Proteins co-immunoprecipitating with p62 in human HCT116 cells overexpressing p62-EGFP

Diploid HCT116 colon carcinoma cells transiently overexpressing a p62-EGFP fusion were treated with DMSO. p62 was immunoprecipitated with an anti-p62 antibody, which captures both the fusion and endogenous p62, and compared with a non-specific IgG pull-down. Overexpression was used to test whether raising p62 levels alone, as happens in cells with extra chromosomes, is enough to draw mitochondrial proteins into the p62 interactome.

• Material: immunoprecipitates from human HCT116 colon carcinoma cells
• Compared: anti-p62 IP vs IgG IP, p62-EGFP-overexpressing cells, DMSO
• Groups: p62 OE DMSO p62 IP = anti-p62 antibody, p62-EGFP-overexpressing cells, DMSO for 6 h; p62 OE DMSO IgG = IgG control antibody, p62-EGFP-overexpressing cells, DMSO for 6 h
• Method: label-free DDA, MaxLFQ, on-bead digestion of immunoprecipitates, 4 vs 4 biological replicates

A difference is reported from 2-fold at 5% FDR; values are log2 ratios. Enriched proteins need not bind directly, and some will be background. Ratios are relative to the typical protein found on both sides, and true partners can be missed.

Of 253 proteins compared, 14 were enriched.

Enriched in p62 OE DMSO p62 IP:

| symbol | log2 fold change | consistent replicates |
| --- | --- | --- |
| SQSTM1 | +4.3 | 4/4 |
| IMMT | +1.4 | 4/4 |
| EIF3A | +1.3 | 4/4 |
| PFKP | +1.2 | 4/4 |
| RPL18A | +1.1 | 4/4 |
| RPL23 | +1.0 | 4/4 |

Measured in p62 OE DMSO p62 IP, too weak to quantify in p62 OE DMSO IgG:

| symbol | replicates detected |
| --- | --- |
| NIPSNAP2 | 4/4 |
| NIPSNAP1 | 4/4 |
| RPL36 | 4/4 |
| MRPL12 | 4/4 |
| PGAM5 | 4/4 |
| EMD | 4/4 |
| COX6C | 4/4 |
| GCN1 | 4/4 |

NIPSNAP1 and NIPSNAP2 were recovered only with the p62 antibody. These mitochondrial matrix proteins are known to recruit autophagy receptors to damaged mitochondria. The mitochondrial phosphatase PGAM5, the MICOS subunit IMMT, COX6C and MRPL12 also co-precipitated, along with several cytosolic ribosomal proteins and the translation factor EIF3A.